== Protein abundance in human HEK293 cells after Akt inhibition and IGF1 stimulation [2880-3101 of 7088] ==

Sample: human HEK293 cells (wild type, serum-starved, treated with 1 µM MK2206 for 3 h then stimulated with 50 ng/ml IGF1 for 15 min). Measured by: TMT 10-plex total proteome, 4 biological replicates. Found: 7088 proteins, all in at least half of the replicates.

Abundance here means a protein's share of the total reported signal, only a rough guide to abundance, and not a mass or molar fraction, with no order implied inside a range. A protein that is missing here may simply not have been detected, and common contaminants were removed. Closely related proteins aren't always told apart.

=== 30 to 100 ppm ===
  ACADS – Short-chain specific acyl-CoA dehydrogenase, mitochondrial
  ACTR1B – Beta-centractin
  ADAM10 – Disintegrin and metalloproteinase domain-containing protein 10
  ADO – 2-aminoethanethiol dioxygenase
  AKT1 – RAC-alpha serine/threonine-protein kinase
  ALCAM – CD166 antigen
  ANAPC5 – Anaphase-promoting complex subunit 5
  ARAP1 – Arf-GAP with Rho-GAP domain, ANK repeat and PH domain-containing protein 1
  ARFGEF1 – Brefeldin A-inhibited guanine nucleotide-exchange protein 1
  ARL3 – ADP-ribosylation factor-like protein 3
  ARL8A – ADP-ribosylation factor-like protein 8A
  ARPC5L – Actin-related protein 2/3 complex subunit 5-like protein
  ASCC1 – Activating signal cointegrator 1 complex subunit 1
  ASMTL – Probable bifunctional dTTP/UTP pyrophosphatase/methyltransferase protein
  ATF7IP – Activating transcription factor 7-interacting protein 1
  ATP6V1G1 – V-type proton ATPase subunit G 1
  ATP6V1H – V-type proton ATPase subunit H
  ATR – Serine/threonine-protein kinase ATR
  BCKDHB – 2-oxoisovalerate dehydrogenase subunit beta, mitochondrial
  BECN1 – Beclin-1
  BIRC2 – Baculoviral IAP repeat-containing protein 2
  BMI1/PCGF2 – Polycomb complex protein BMI-1
  BNIP1 – Vesicle transport protein SEC20
  BPNT2 – Golgi-resident adenosine 3',5'-bisphosphate 3'-phosphatase
  BRIP1 – Fanconi anemia group J protein
  C17orf75 – Protein Njmu-R1
  CAPZA2 – F-actin-capping protein subunit alpha-2
  CASP7 – Caspase-7
  CBX2 – Chromobox protein homolog 2
  CCDC134 – Coiled-coil domain-containing protein 134
  CCDC50 – Coiled-coil domain-containing protein 50
  CCDC51 – Mitochondrial potassium channel
  CCNA2 – Cyclin-A2
  CCP110 – Centriolar coiled-coil protein of 110 kDa
  CDC42BPA – Serine/threonine-protein kinase MRCK alpha
  CDK13 – Cyclin-dependent kinase 13
  CENPB – Major centromere autoantigen B
  CEP135 – Centrosomal protein of 135 kDa
  CEP350 – Centrosome-associated protein 350
  CEP55 – Centrosomal protein of 55 kDa
  CHD7 – Chromodomain-helicase-DNA-binding protein 7
  CHEK1 – Serine/threonine-protein kinase Chk1
  CHEK2 – Serine/threonine-protein kinase Chk2
  CHLSN – Protein cholesin
  CHMP5 – Charged multivesicular body protein 5
  CLYBL – Citramalyl-CoA lyase, mitochondrial
  COPE – Coatomer subunit epsilon
  COPS7B – COP9 signalosome complex subunit 7b
  COX7A2 – Cytochrome c oxidase subunit 7A2, mitochondrial
  CTNNB1 – Catenin beta-1
  CTSA – Lysosomal protective protein
  CXADR – Coxsackievirus and adenovirus receptor
  CYP51A1 – Lanosterol 14-alpha demethylase
  DBR1 – Lariat debranching enzyme
  DCTPP1 – dCTP pyrophosphatase 1
  DERA – Deoxyribose-phosphate aldolase
  DHCR24 – Delta(24)-sterol reductase
  DPCD – Protein DPCD
  DR1 – Protein Dr1
  DRAP1 – Dr1-associated corepressor
  EEF1A2 – Elongation factor 1-alpha 2
  EHBP1 – EH domain-binding protein 1
  EIF2AK4 – eIF-2-alpha kinase GCN2
  ELMO2 – Engulfment and cell motility protein 2
  EMC2 – ER membrane protein complex subunit 2
  EMC8 – ER membrane protein complex subunit 8
  EP300 – Histone acetyltransferase p300
  EPS8 – Epidermal growth factor receptor kinase substrate 8
  FAHD2A – Oxaloacetate tautomerase FAHD2A, mitochondrial
  FBXO22 – F-box only protein 22
  FDFT1 – Squalene synthase
  FHL2 – Four and a half LIM domains protein 2
  FMNL2 – Formin-like protein 2
  FN3KRP – Ketosamine-3-kinase
  FNBP1L – Formin-binding protein 1-like
  GFM2 – Ribosome-releasing factor 2, mitochondrial
  GFUS – GDP-L-fucose synthase
  GGA1 – ADP-ribosylation factor-binding protein GGA1
  GIPC1 – PDZ domain-containing protein GIPC1
  GLE1 – mRNA export factor GLE1
  GNA13 – Guanine nucleotide-binding protein subunit alpha-13
  GNL3L – Guanine nucleotide-binding protein-like 3-like protein
  GRK6 – G protein-coupled receptor kinase 6
  GTF2A2 – Transcription initiation factor IIA subunit 2
  H3-3A/H3-5 – Histone H3.3
  HAUS4 – HAUS augmin-like complex subunit 4
  HAUS5 – HAUS augmin-like complex subunit 5
  HLCS – Biotin--protein ligase
  IDH3G – Isocitrate dehydrogenase [NAD] subunit gamma, mitochondrial
  INTS4 – Integrator complex subunit 4
  IRF2BP2 – Interferon regulatory factor 2-binding protein 2
  ITGA4 – Integrin alpha-4
  KDM6A – Lysine-specific demethylase 6A
  KIAA1143 – Uncharacterized protein KIAA1143
  KIF7 – Kinesin-like protein KIF7
  KNOP1 – Lysine-rich nucleolar protein 1
  LARP4 – La-related protein 4
  LATS1 – Serine/threonine-protein kinase LATS1
  LCMT1 – Leucine carboxyl methyltransferase 1
  LNPEP – Leucyl-cystinyl aminopeptidase
  LYN – Tyrosine-protein kinase Lyn
  M6PR – Cation-dependent mannose-6-phosphate receptor
  MAGT1 – Dolichyl-diphosphooligosaccharide--protein glycosyltransferase subunit MAGT1
  MAP2K1 – Dual specificity mitogen-activated protein kinase kinase 1
  MAP7 – Ensconsin
  MAPRE2 – Microtubule-associated protein RP/EB family member 2
  MARCKSL1 – MARCKS-related protein
  MEN1 – Menin
  MFN2 – Mitofusin-2
  MIEF1 – Mitochondrial dynamics protein MIEF1
  MIER1 – Mesoderm induction early response protein 1
  MIOS – GATOR2 complex protein MIOS
  MLLT1 – Protein ENL
  MOB1A/MOB1B – MOB kinase activator 1A
  MRPL22 – Large ribosomal subunit protein uL22m
  MRPL43 – Large ribosomal subunit protein mL43
  MRPS18A – Large ribosomal subunit protein mL66
  MRRF – Ribosome-recycling factor, mitochondrial
  MTX1 – Metaxin-1
  MYH14 – Myosin-14
  MYO19 – Unconventional myosin-XIX
  NACC1 – Nucleus accumbens-associated protein 1
  NDUFA6 – NADH dehydrogenase [ubiquinone] 1 alpha subcomplex subunit 6
  NDUFB3 – NADH dehydrogenase [ubiquinone] 1 beta subcomplex subunit 3
  NFRKB – Nuclear factor related to kappa-B-binding protein
  NOSIP – Nitric oxide synthase-interacting protein
  NR2C2 – Nuclear receptor subfamily 2 group C member 2
  NR2F2 – COUP transcription factor 2
  NSD3 – Histone-lysine N-methyltransferase NSD3
  NSMCE1 – Non-structural maintenance of chromosomes element 1 homolog
  NUDT12 – NAD-capped RNA hydrolase NUDT12
  NUDT9 – ADP-ribose pyrophosphatase, mitochondrial
  ORC4 – Origin recognition complex subunit 4
  OS9 – Protein OS-9
  OTULIN – Ubiquitin thioesterase otulin
  PAK1 – Serine/threonine-protein kinase PAK 1
  PC – Pyruvate carboxylase, mitochondrial
  PCCA – Propionyl-CoA carboxylase alpha chain, mitochondrial
  PDLIM3 – PDZ and LIM domain protein 3
  PDXK – Pyridoxal kinase
  PEX14 – Peroxisomal membrane protein PEX14
  PHAX – Phosphorylated adapter RNA export protein
  PI4KB – Phosphatidylinositol 4-kinase beta
  PIP4K2C – Phosphatidylinositol 5-phosphate 4-kinase type-2 gamma
  PML – Protein PML
  POLR1C – DNA-directed RNA polymerases I and III subunit RPAC1
  POLR1E – DNA-directed RNA polymerase I subunit RPA49
  POM121C/POM121 – Nuclear envelope pore membrane protein POM 121C
  PPIP5K2 – Inositol hexakisphosphate and diphosphoinositol-pentakisphosphate kinase 2
  PPP1R8 – Nuclear inhibitor of protein phosphatase 1
  PPP2R5C – Serine/threonine-protein phosphatase 2A 56 kDa regulatory subunit gamma isoform
  PSME3IP1 – PSME3-interacting protein
  PSPH – Phosphoserine phosphatase
  PXN – Paxillin
  PYM1 – Partner of Y14 and mago
  QSER1 – Glutamine and serine-rich protein 1
  RAB18 – Ras-related protein Rab-18
  RAB32 – Ras-related protein Rab-32
  RALGAPA1 – Ral GTPase-activating protein subunit alpha-1
  RAPGEF6 – Rap guanine nucleotide exchange factor 6
  RBBP4 – Histone-binding protein RBBP4
  RBMXL1 – RNA binding motif protein, X-linked-like-1
  RFX1 – MHC class II regulatory factor RFX1
  RHOT2 – Mitochondrial Rho GTPase 2
  RIC8A – Chaperone Ric-8A
  RPLP2 – Large ribosomal subunit protein P2
  RRAS2 – Ras-related protein R-Ras2
  RTN4 – Reticulon-4
  RTN4IP1 – NAD(P)H oxidoreductase RTN4IP1, mitochondrial
  RUFY2 – RUN and FYVE domain-containing protein 2
  S100A10 – Protein S100-A10
  SCO1 – Protein SCO1 homolog, mitochondrial
  SENP6 – Sentrin-specific protease 6
  SHMT1 – Serine hydroxymethyltransferase, cytosolic
  SKP2 – S-phase kinase-associated protein 2
  SLC12A2 – Solute carrier family 12 member 2
  SLC7A1 – High affinity cationic amino acid transporter 1
  SMAP2 – Stromal membrane-associated protein 2
  SNCA – Alpha-synuclein
  SNRPF – Small nuclear ribonucleoprotein F
  SPAST – Spastin
  SPRYD4 – SPRY domain-containing protein 4
  SRP19 – Signal recognition particle 19 kDa protein
  SSR1 – Translocon-associated protein subunit alpha
  SSR4 – Translocon-associated protein subunit delta
  STX12 – Syntaxin-12
  STX4 – Syntaxin-4
  SUGP1 – SURP and G-patch domain-containing protein 1
  SYNE1 – Nesprin-1
  TFB2M – Dimethyladenosine transferase 2, mitochondrial
  TIMM8B – Mitochondrial import inner membrane translocase subunit Tim8 B
  TJP2 – Tight junction protein 2
  TOLLIP – Toll-interacting protein
  TOMM5 – Mitochondrial import receptor subunit TOM5 homolog
  TP53BP2 – Apoptosis-stimulating of p53 protein 2
  TRMT11 – tRNA (guanine(10)-N(2))-methyltransferase TRMT11
  TRMT112 – Multifunctional methyltransferase subunit TRM112-like protein
  TRNT1 – CCA tRNA nucleotidyltransferase 1, mitochondrial
  TSC2 – Tuberin
  TTC19 – Tetratricopeptide repeat protein 19, mitochondrial
  TTC5 – Tetratricopeptide repeat protein 5
  TUBA1B – Tubulin alpha-1B chain
  TUBGCP4 – Gamma-tubulin complex component 4
  TUT7 – Terminal uridylyltransferase 7
  UBE2E2 – Ubiquitin-conjugating enzyme E2 E2
  UBE2V1 – Ubiquitin-conjugating enzyme E2 variant 1
  UBR1 – E3 ubiquitin-protein ligase UBR1
  UNC119B – Protein unc-119 homolog B
  USP22 – Ubiquitin carboxyl-terminal hydrolase 22
  VCPIP1 – Deubiquitinating protein VCPIP1
  VPS16 – Vacuolar protein sorting-associated protein 16 homolog
  VPS25 – Vacuolar protein-sorting-associated protein 25
  VPS26B – Vacuolar protein sorting-associated protein 26B
  VPS33B – Vacuolar protein sorting-associated protein 33B
  WDCP – WD repeat and coiled-coil-containing protein
  YEATS4 – YEATS domain-containing protein 4
  YTHDF3 – YTH domain-containing family protein 3
  ZC2HC1A – Zinc finger C2HC domain-containing protein 1A
  ZC3H8 – Zinc finger CCCH domain-containing protein 8
  ZCCHC3 – Zinc finger CCHC domain-containing protein 3
  ZCCHC9 – Zinc finger CCHC domain-containing protein 9
  ZWILCH – Protein zwilch homolog